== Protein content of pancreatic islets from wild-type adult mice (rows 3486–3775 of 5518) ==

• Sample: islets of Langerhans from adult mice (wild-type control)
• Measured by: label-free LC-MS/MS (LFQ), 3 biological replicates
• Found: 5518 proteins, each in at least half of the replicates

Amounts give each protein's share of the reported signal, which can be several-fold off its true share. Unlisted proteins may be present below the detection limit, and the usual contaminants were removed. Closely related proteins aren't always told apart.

Gene,Accession,Description,Abundance (ppm),Detected in
Triap1,Q9D8Z2,TP53-regulated inhibitor of apoptosis 1,15,3/3
Parp9,Q8CAS9,Protein mono-ADP-ribosyltransferase PARP9,15,3/3
Fdx2,Q9CPW2,"Ferredoxin-2, mitochondrial",15,3/3
Cmc1,Q9CPZ8,COX assembly mitochondrial protein homolog,15,3/3
Hectd3,Q3U487,E3 ubiquitin-protein ligase HECTD3,15,3/3
Ublcp1,Q8BGR9,Ubiquitin-like domain-containing CTD phosphatase 1,15,3/3
Ttc33,Q9D6K7,Tetratricopeptide repeat protein 33,15,3/3
Acy1,Q99JW2,Aminoacylase-1,15,3/3
Palmd,Q9JHU2,Palmdelphin,15,3/3
Echdc3,Q9D7J9,"Enoyl-CoA hydratase domain-containing protein 3, mitochondrial",15,3/3
Tbc1d17,Q8BYH7,TBC1 domain family member 17,14,3/3
Mindy2,Q6PDI6,Ubiquitin carboxyl-terminal hydrolase MINDY-2,14,3/3
Mrps22,Q9CXW2,Small ribosomal subunit protein mS22,14,3/3
Syt7,Q9R0N7,Synaptotagmin-7,14,3/3
Nr3c1,P06537,Glucocorticoid receptor,14,3/3
Emc3,Q99KI3,ER membrane protein complex subunit 3,14,3/3
Frzb,P97401,Secreted frizzled-related protein 3,14,3/3
Dhtkd1,A2ATU0,2-oxoadipate dehydrogenase complex component E1,14,3/3
Ddx20,Q9JJY4,Probable ATP-dependent RNA helicase DDX20,14,2/3
Lsm14b,Q8CGC4,Protein LSM14 homolog B,14,3/3
Col5a2,Q3U962,Collagen alpha-2(V) chain,14,3/3
Cnot2,Q8C5L3,CCR4-NOT transcription complex subunit 2,14,3/3
Kdm2a,P59997,Lysine-specific demethylase 2A,14,3/3
Tmem256,Q5F285,Transmembrane protein 256,14,3/3
Snrpe,P62305,Small nuclear ribonucleoprotein E,14,3/3
Mgat1,P27808,"Alpha-1,3-mannosyl-glycoprotein 2-beta-N-acetylglucosaminyltransferase",14,3/3
Dcun1d1,Q9QZ73,DCN1-like protein 1,14,3/3
Mrtfb,P59759,Myocardin-related transcription factor B,14,3/3
Mapk9,Q9WTU6,Mitogen-activated protein kinase 9,14,3/3
Mrpl46,Q9EQI8,Large ribosomal subunit protein mL46,14,3/3
Pdx1,P52946,Pancreas/duodenum homeobox protein 1,14,3/3
Fry,E9Q8I9,Protein furry homolog,14,3/3
Inpp5a,Q7TNC9,Inositol polyphosphate-5-phosphatase A,14,3/3
Tgfb1i1,Q62219,Transforming growth factor beta-1-induced transcript 1 protein,14,3/3
Znf598,Q80YR4,E3 ubiquitin-protein ligase ZNF598,14,3/3
Osbpl2,Q8BX94,Oxysterol-binding protein-related protein 2,14,3/3
Qtrt1,Q9JMA2,Queuine tRNA-ribosyltransferase catalytic subunit 1,14,3/3
Epb41l1,Q9Z2H5,Band 4.1-like protein 1,14,3/3
Ids,Q08890,Iduronate 2-sulfatase,14,3/3
Smarcb1,Q9Z0H3,SWI/SNF-related matrix-associated actin-dependent regulator of chromatin subfamily B member 1,14,3/3
Entpd4,Q9DBT4,Ectonucleoside triphosphate diphosphohydrolase 4,14,3/3
Tapbpl,Q8VD31,Tapasin-related protein,14,3/3
Sypl1,O09117,Synaptophysin-like protein 1,14,3/3
Pitpnc1,Q8K4R4,Cytoplasmic phosphatidylinositol transfer protein 1,14,3/3
Acap2,Q6ZQK5,"Arf-GAP with coiled-coil, ANK repeat and PH domain-containing protein 2",14,3/3
Cnot9,Q9JKY0,CCR4-NOT transcription complex subunit 9,14,3/3
Cdc34,Q8CFI2,Ubiquitin-conjugating enzyme E2 R1,14,3/3
Lpcat1,Q3TFD2,Lysophosphatidylcholine acyltransferase 1,14,3/3
Phf3,B2RQG2,PHD finger protein 3,14,3/3
Maco1,Q7TQE6,Macoilin,14,3/3
Arhgap18,Q8K0Q5,Rho GTPase-activating protein 18,14,3/3
Stk3,Q9JI10,Serine/threonine-protein kinase 3,14,3/3
Yars2,Q8BYL4,"Tyrosine--tRNA ligase, mitochondrial",14,3/3
Selenot,P62342,Thioredoxin reductase-like selenoprotein T,14,3/3
Surf1,P09925,Surfeit locus protein 1,14,3/3
Polr2h,Q923G2,"DNA-directed RNA polymerases I, II, and III subunit RPABC3",14,3/3
Tap2,P36371,Antigen peptide transporter 2,14,3/3
Entpd2,O55026,Ectonucleoside triphosphate diphosphohydrolase 2,14,3/3
Ralbp1,Q62172,RalA-binding protein 1,14,3/3
Gucy2c,Q3UWA6,Guanylyl cyclase C,14,3/3
Cpsf7,Q8BTV2,Cleavage and polyadenylation specificity factor subunit 7,14,3/3
Otud6b,Q8K2H2,Deubiquitinase OTUD6B,14,3/3
Pelp1,Q9DBD5,"Proline-, glutamic acid- and leucine-rich protein 1",14,3/3
Plgrkt,Q9D3P8,Plasminogen receptor (KT),14,3/3
Exoc6,Q8R313,Exocyst complex component 6,14,3/3
Rhpn2,Q8BWR8,Rhophilin-2,14,3/3
Ctr9,Q62018,RNA polymerase-associated protein CTR9 homolog,14,3/3
Slc2a13,Q3UHK1,Proton myo-inositol cotransporter,14,3/3
Dtd1,Q9DD18,D-aminoacyl-tRNA deacylase 1,14,3/3
Acsl5,Q8JZR0,Long-chain-fatty-acid--CoA ligase 5,14,3/3
Arf6,P62331,ADP-ribosylation factor 6,14,3/3
Xrn1,P97789,5'-3' exoribonuclease 1,14,3/3
Ghdc,Q99J23,GH3 domain-containing protein,14,3/3
Hscb,Q8K3A0,Iron-sulfur cluster co-chaperone protein HscB,14,3/3
Zzef1,Q5SSH7,Zinc finger ZZ-type and EF-hand domain-containing protein 1,14,3/3
Nudt2,P56380,Bis(5'-nucleosyl)-tetraphosphatase [asymmetrical],14,3/3
Ttc1,Q91Z38,Tetratricopeptide repeat protein 1,14,3/3
Mdm1,Q9D067,Nuclear protein MDM1,14,3/3
Fmr1,P35922,Fragile X messenger ribonucleoprotein 1,14,3/3
Keap1,Q9Z2X8,Kelch-like ECH-associated protein 1,14,3/3
Rpa1,Q8VEE4,Replication protein A 70 kDa DNA-binding subunit,14,3/3
Aamdc,Q8R0P4,Mth938 domain-containing protein,14,3/3
Arhgap5,P97393,Rho GTPase-activating protein 5,14,3/3
Hs1bp3,Q3TC93,HCLS1-binding protein 3,14,3/3
Wdr26,Q8C6G8,WD repeat-containing protein 26,14,3/3
Tmem41b,Q8K1A5,Transmembrane protein 41B,14,3/3
Lsm2,O35900,U6 snRNA-associated Sm-like protein LSm2,14,3/3
Rras,P10833,Ras-related protein R-Ras,14,3/3
Rusc1,Q8BG26,AP-4 complex accessory subunit RUSC1,14,3/3
Mrpl40,Q9Z2Q5,Large ribosomal subunit protein mL40,14,3/3
Rprd1a,Q8VDS4,Regulation of nuclear pre-mRNA domain-containing protein 1A,14,3/3
Nudt3,Q9JI46,Diphosphoinositol polyphosphate phosphohydrolase 1,14,3/3
Atxn2,O70305,Ataxin-2,14,3/3
Echdc1,Q9D9V3,Ethylmalonyl-CoA decarboxylase,14,3/3
Trappc9,Q3U0M1,Trafficking protein particle complex subunit 9,14,3/3
Eng,Q63961,Endoglin,14,3/3
Synpo2,Q91YE8,Synaptopodin-2,14,3/3
Nme3,Q9WV85,Nucleoside diphosphate kinase 3,14,3/3
Dock11,A2AF47,Dedicator of cytokinesis protein 11,13,3/3
Enoph1,Q8BGB7,Enolase-phosphatase E1,13,3/3
Tmem11,Q8BK08,"Transmembrane protein 11, mitochondrial",13,3/3
Polr2j,O08740,DNA-directed RNA polymerase II subunit RPB11,13,3/3
Akr1e2,Q9DCT1,"1,5-anhydro-D-fructose reductase",13,3/3
Gid8,Q9D7M1,Glucose-induced degradation protein 8 homolog,13,3/3
Smarca2,Q6DIC0,SWI/SNF-related matrix-associated actin-dependent regulator of chromatin subfamily A member 2,13,3/3
Ptk2b,Q9QVP9,Protein-tyrosine kinase 2-beta,13,3/3
Luc7l,Q9CYI4,Putative RNA-binding protein Luc7-like 1,13,3/3
Slc30a7,Q9JKN1,Zinc transporter 7,13,3/3
Lrp11,Q8CB67,Low-density lipoprotein receptor-related protein 11,13,3/3
Stx16,Q8BVI5,Syntaxin-16,13,3/3
Sirpa,P97797,Tyrosine-protein phosphatase non-receptor type substrate 1,13,3/3
Aspn,Q99MQ4,Asporin,13,3/3
Snx30,Q8CE50,Sorting nexin-30,13,3/3
Marchf5,Q3KNM2,E3 ubiquitin-protein ligase MARCHF5,13,3/3
Ric8a,Q3TIR3,Chaperone Ric-8A,13,3/3
Mast4,Q811L6,Microtubule-associated serine/threonine-protein kinase 4,13,3/3
Mthfs,Q9D110,5-formyltetrahydrofolate cyclo-ligase,13,3/3
Arap1,Q4LDD4,"Arf-GAP with Rho-GAP domain, ANK repeat and PH domain-containing protein 1",13,3/3
Arhgef17,Q80U35,Rho guanine nucleotide exchange factor 17,13,3/3
Xpnpep3,B7ZMP1,Xaa-Pro aminopeptidase 3,13,3/3
Derl3,Q9D8K3,Derlin-3,13,3/3
Tpd52l1,O54818,Tumor protein D53,13,3/3
Morf4l1,P60762,Mortality factor 4-like protein 1,13,3/3
Zc3h14,Q8BJ05,Zinc finger CCCH domain-containing protein 14,13,3/3
Tbcel,Q8C5W3,Tubulin-specific chaperone cofactor E-like protein,13,3/3
Pten,O08586,"Phosphatidylinositol 3,4,5-trisphosphate 3-phosphatase and dual-specificity protein phosphatase PTEN",13,3/3
Ccnt1,Q9QWV9,Cyclin-T1,13,3/3
Pnma8b,G3X9N3,PNMA family member 8B,13,3/3
Chmp3,Q9CQ10,Charged multivesicular body protein 3,13,3/3
Gnl3,Q8CI11,Guanine nucleotide-binding protein-like 3,13,3/3
Lrch3,Q8BVU0,DISP complex protein LRCH3,13,3/3
Hemk2,Q6SKR2,Methyltransferase HEMK2,13,3/3
Tmem9b,Q9JJR8,Transmembrane protein 9B,13,3/3
Ndufaf4,Q9D1H6,NADH dehydrogenase [ubiquinone] 1 alpha subcomplex assembly factor 4,13,3/3
Mipep,A6H611,Mitochondrial intermediate peptidase,13,3/3
Tmem131,O70472,Transmembrane protein 131,13,2/3
Agk,Q9ESW4,"Acylglycerol kinase, mitochondrial",13,3/3
Custos,Q3UY34,Protein CUSTOS,13,3/3
Cnot4,Q8BT14,CCR4-NOT transcription complex subunit 4,13,2/3
Pi4kb,Q8BKC8,Phosphatidylinositol 4-kinase beta,13,3/3
Ctnnbl1,Q9CWL8,Beta-catenin-like protein 1,13,3/3
Kank3,Q9Z1P7,KN motif and ankyrin repeat domain-containing protein 3,13,3/3
Slc35g2,D3YVE8,Solute carrier family 35 member G2,13,3/3
Txndc15,Q6P6J9,Thioredoxin domain-containing protein 15,13,3/3
Dcaf8,Q8N7N5,DDB1- and CUL4-associated factor 8,13,3/3
Nhp2,Q9CRB2,H/ACA ribonucleoprotein complex subunit 2,13,3/3
Cd36,Q08857,Platelet glycoprotein 4,13,3/3
Slc25a42,Q8R0Y8,Mitochondrial coenzyme A transporter SLC25A42,13,3/3
Eppk1,Q8R0W0,Epiplakin,13,3/3
Angel2,Q8K1C0,Protein angel homolog 2,13,3/3
Tbce,Q8CIV8,Tubulin-specific chaperone E,13,3/3
Dcx,O88809,Neuronal migration protein doublecortin,13,3/3
Pigt,Q8BXQ2,GPI-anchor transamidase component PIGT,13,3/3
Mcf2l,Q64096,Guanine nucleotide exchange factor DBS,13,3/3
Zfyve1,Q810J8,Zinc finger FYVE domain-containing protein 1,13,3/3
Rbbp6,P97868,E3 ubiquitin-protein ligase RBBP6,13,3/3
Nt5dc2,Q91X76,5'-nucleotidase domain containing 2,13,3/3
Rundc1,Q0VDN7,RUN domain-containing protein 1,13,3/3
Rnf2,Q9CQJ4,E3 ubiquitin-protein ligase RING2,13,3/3
Washc1,Q8VDD8,WASH complex subunit 1,13,3/3
Anapc1,P53995,Anaphase-promoting complex subunit 1,13,3/3
Lsr,Q99KG5,Lipolysis-stimulated lipoprotein receptor,13,3/3
Prss53,Q571E5,Serine protease 53,13,3/3
Nup43,P59235,Nucleoporin Nup43,13,3/3
Ppp2r5b,Q6PD28,Serine/threonine-protein phosphatase 2A 56 kDa regulatory subunit beta isoform,13,3/3
Rabggtb,P53612,Geranylgeranyl transferase type-2 subunit beta,13,3/3
Smad2,Q62432,Mothers against decapentaplegic homolog 2,13,3/3
Ube2h,P62257,Ubiquitin-conjugating enzyme E2 H,13,3/3
Agps,Q8C0I1,"Alkyldihydroxyacetonephosphate synthase, peroxisomal",13,3/3
Terf2ip,Q91VL8,Telomeric repeat-binding factor 2-interacting protein 1,13,3/3
Irak1,Q62406,Interleukin-1 receptor-associated kinase 1,13,3/3
Commd7,Q8BG94,COMM domain-containing protein 7,13,3/3
Pum1,Q80U78,Pumilio homolog 1,13,3/3
RtcA,Q9D7H3,RNA 3'-terminal phosphate cyclase,13,3/3
Rsf1,E9PWW9,Remodeling and spacing factor 1,13,3/3
Mov10,P23249,Putative helicase MOV-10,13,3/3
Ddx3y,Q62095,ATP-dependent RNA helicase DDX3Y,13,3/3
Ppm1f,Q8CGA0,Protein phosphatase 1F,13,3/3
Itgb5,O70309,Integrin beta-5,13,3/3
Paox,Q8C0L6,Peroxisomal N(1)-acetyl-spermine/spermidine oxidase,13,3/3
Nup98,Q6PFD9,Nuclear pore complex protein Nup98-Nup96,13,3/3
Rbm42,Q91V81,RNA-binding protein 42,13,3/3
Lpin1,Q91ZP3,Phosphatidate phosphatase LPIN1,13,3/3
Tbcc,Q8VCN9,Tubulin-specific chaperone C,13,3/3
Mmab,Q9D273,Corrinoid adenosyltransferase MMAB,13,3/3
Cox20,Q9D7J4,"Cytochrome c oxidase assembly protein COX20, mitochondrial",13,3/3
Lonp2,Q9DBN5,"Lon protease homolog 2, peroxisomal",13,3/3
Gpr107,Q8BUV8,Protein GPR107,13,3/3
Szrd1,Q6NXN1,SUZ RNA-binding domain-containing,13,3/3
Mff,Q6PCP5,Mitochondrial fission factor,13,3/3
Amdhd2,Q8JZV7,N-acetylglucosamine-6-phosphate deacetylase,13,3/3
Tnfaip8,Q921Z5,Tumor necrosis factor alpha-induced protein 8,13,3/3
Jpt1,P97825,Jupiter microtubule associated homolog 1,13,3/3
Cyp4f16,Q99N17,Cytochrome P450 CYP4F16,13,3/3
Xpot,Q9CRT8,Exportin-T,13,3/3
Comtd1,Q8BIG7,Catechol O-methyltransferase domain-containing protein 1,13,3/3
Limd1,Q9QXD8,LIM domain-containing protein 1,13,3/3
Fam151a,Q8QZW3,Protein FAM151A,13,3/3
Pih1d1,Q9CQJ2,PIH1 domain-containing protein 1,13,3/3
Stxbp6,Q8R3T5,Syntaxin-binding protein 6,13,3/3
Thtpa,Q8JZL3,Thiamine-triphosphatase,13,3/3
Ppic,P30412,Peptidyl-prolyl cis-trans isomerase C,12,3/3
Strip1,Q8C079,Striatin-interacting protein 1,12,3/3
Pip4p2,Q9CZX7,"Type 2 phosphatidylinositol 4,5-bisphosphate 4-phosphatase",12,3/3
Dohh,Q99LN9,Deoxyhypusine hydroxylase,12,3/3
Rab11fip1,Q9D620,Rab11 family-interacting protein 1,12,3/3
Pbxip1,Q3TVI8,Pre-B-cell leukemia transcription factor-interacting protein 1,12,3/3
Heatr1,G3X9B1,HEAT repeat-containing protein 1,12,3/3
Phactr4,Q501J7,Phosphatase and actin regulator 4,12,3/3
Nmt2,O70311,Glycylpeptide N-tetradecanoyltransferase 2,12,3/3
Cnp,P16330,"2',3'-cyclic-nucleotide 3'-phosphodiesterase",12,3/3
Rraga/Rragb,Q80X95,Ras-related GTP-binding protein A,12,3/3
Rdh11,Q9QYF1,Retinol dehydrogenase 11,12,3/3
Mrrf,Q9D6S7,"Ribosome-recycling factor, mitochondrial",12,3/3
Glipr2,Q9CYL5,Golgi-associated plant pathogenesis-related protein 1,12,3/3
Tex10,Q3URQ0,Testis-expressed protein 10,12,3/3
Fundc2,Q9D6K8,FUN14 domain-containing protein 2,12,3/3
Ddx31,Q6NZQ2,ATP-dependent DNA helicase DDX31,12,3/3
Ppp4c,P97470,Serine/threonine-protein phosphatase 4 catalytic subunit,12,3/3
Sfrp5,Q9WU66,Secreted frizzled-related protein 5,12,3/3
Sipa1l3,G3X9J0,Signal-induced proliferation-associated 1-like protein 3,12,3/3
Cpped1,Q8BFS6,Serine/threonine-protein phosphatase CPPED1,12,3/3
Osgep,Q8BWU5,tRNA N6-adenosine threonylcarbamoyltransferase,12,3/3
Eif2ak2,Q03963,"Interferon-induced, double-stranded RNA-activated protein kinase",12,3/3
Pxk,Q8BX57,PX domain-containing protein kinase-like protein,12,3/3
Inpp4b,Q6P1Y8,"Type II inositol 3,4-bisphosphate 4-phosphatase",12,3/3
Sun2,Q8BJS4,SUN domain-containing protein 2,12,3/3
Wdr81,Q5ND34,WD repeat-containing protein 81,12,3/3
Zfpl1,Q9DB43,Zinc finger protein-like 1,12,3/3
Kank2,Q8BX02,KN motif and ankyrin repeat domain-containing protein 2,12,3/3
Gbp9,Q8BTS3,Guanylate-binding protein 9,12,3/3
Polr1c,P52432,DNA-directed RNA polymerases I and III subunit RPAC1,12,3/3
Chp1,P61022,Calcineurin B homologous protein 1,12,3/3
Mrps31,Q61733,Small ribosomal subunit protein mS31,12,3/3
Pak4,Q8BTW9,Serine/threonine-protein kinase PAK 4,12,3/3
Cwc15,Q9JHS9,Spliceosome-associated protein CWC15 homolog,12,3/3
Ctbp2,P56546,C-terminal-binding protein 2,12,3/3
Dus3l,Q91XI1,tRNA-dihydrouridine(47) synthase [NAD(P)(+)]-like,12,3/3
Stx1a,O35526,Syntaxin-1A,12,3/3
Trim3,Q9R1R2,Tripartite motif-containing protein 3,12,3/3
Naa30,Q8CES0,N-alpha-acetyltransferase 30,12,3/3
Emc4,Q9CZX9,ER membrane protein complex subunit 4,12,3/3
Cthrc1,Q9D1D6,Collagen triple helix repeat-containing protein 1,12,3/3
Txndc9,Q9CQ79,Thioredoxin domain-containing protein 9,12,3/3
Galnt12,Q8BGT9,Polypeptide N-acetylgalactosaminyltransferase 12,12,3/3
Anapc4,Q91W96,Anaphase-promoting complex subunit 4,12,3/3
Fadd,Q61160,FAS-associated death domain protein,12,3/3
Rnf213,E9Q555,E3 ubiquitin-protein ligase RNF213,12,3/3
Arsa,P50428,Arylsulfatase A,12,3/3
Stk38l,Q7TSE6,Serine/threonine-protein kinase 38-like,12,3/3
Wrnip1,Q91XU0,ATPase WRNIP1,12,3/3
Wtap,Q9ER69,Pre-mRNA-splicing regulator WTAP,12,3/3
Rabgef1,Q9JM13,Rab5 GDP/GTP exchange factor,12,3/3
Gstt3,Q99L20,Glutathione S-transferase theta-3,12,3/3
Wdfy1,E9Q4P1,WD repeat and FYVE domain-containing protein 1,12,3/3
Hook2,Q7TMK6,Protein Hook homolog 2,12,3/3
Alkbh5,Q3TSG4,RNA demethylase ALKBH5,12,3/3
Cdc26,Q99JP4,Anaphase-promoting complex subunit CDC26,12,3/3
Gcsh,Q91WK5,"Glycine cleavage system H protein, mitochondrial",12,3/3
Arid1a,A2BH40,AT-rich interactive domain-containing protein 1A,12,3/3
Usp8,Q80U87,Ubiquitin carboxyl-terminal hydrolase 8,12,3/3
Vps13b,Q80TY5,Intermembrane lipid transfer protein VPS13B,12,3/3
Coa3,Q9D2R6,"Cytochrome c oxidase assembly factor 3 homolog, mitochondrial",12,3/3
Traf3,Q60803,TNF receptor-associated factor 3,12,3/3
Hpd,P49429,4-hydroxyphenylpyruvate dioxygenase,12,3/3
Dhx38,Q80X98,Pre-mRNA-splicing factor ATP-dependent RNA helicase PRP16,12,3/3
Mlxipl,Q99MZ3,Carbohydrate-responsive element-binding protein,12,3/3
Snx17,Q8BVL3,Sorting nexin-17,12,3/3
Rela,Q04207,Transcription factor p65,12,3/3
Mapk14,P47811,Mitogen-activated protein kinase 14,12,3/3
Tvp23b,Q9D8T4,Golgi apparatus membrane protein TVP23 homolog B,12,3/3
Lad1,P57016,Ladinin-1,12,3/3
Ppp1r11,Q8K1L5,E3 ubiquitin-protein ligase PPP1R11,12,3/3
Znf622,Q91VY9,Cytoplasmic 60S subunit biogenesis factor ZNF622,12,3/3
Arhgap35,Q91YM2,Rho GTPase-activating protein 35,12,3/3
Gpr108,Q91WD0,Protein GPR108,12,3/3
Polr2c,P97760,DNA-directed RNA polymerase II subunit RPB3,12,3/3
Psmg2,Q9EST4,Proteasome assembly chaperone 2,12,3/3
Rbms1/Rbms3,Q91W59,"RNA-binding motif, single-stranded-interacting protein 1",12,3/3
Ankle2,Q6P1H6,Ankyrin repeat and LEM domain-containing protein 2,12,3/3
Tlr3,Q99MB1,Toll-like receptor 3,12,3/3
Aspscr1,Q8VBT9,Tether containing UBX domain for GLUT4,12,3/3
Arl6ip1,Q9JKW0,ADP-ribosylation factor-like protein 6-interacting protein 1,12,3/3
Tprkb,Q8QZZ7,EKC/KEOPS complex subunit Tprkb,12,3/3
Colgalt1,Q8K297,Procollagen galactosyltransferase 1,12,3/3
Ints10,Q8K2A7,Integrator complex subunit 10,12,3/3
Wdr91,Q7TMQ7,WD repeat-containing protein 91,12,3/3
Nudt11/Nudt10,P0C028,Diphosphoinositol polyphosphate phosphohydrolase 3-beta,12,3/3
Epdr1,Q99M71,Mammalian ependymin-related protein 1,12,3/3
Ralb,Q9JIW9,Ras-related protein Ral-B,11,3/3